**SAOUHSC_01665 – CBS domain protein, Staphylococcus aureus**

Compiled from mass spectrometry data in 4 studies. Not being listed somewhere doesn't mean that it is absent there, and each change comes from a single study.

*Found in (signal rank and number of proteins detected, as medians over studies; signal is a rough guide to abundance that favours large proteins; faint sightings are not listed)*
cultured cells — no. 860 of 1500 (4 studies, 620 to 1100)

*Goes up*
A549 cell infection environment vs TSB medium — ciprofloxacin-resistant Staphylococcus aureus (strain NCTC 8325 background) — 2.1x (n=3)
A549 cell infection environment vs TSB medium — ciprofloxacin-sensitive Staphylococcus aureus (strain NCTC 8325 background) — 1.5x (n=3)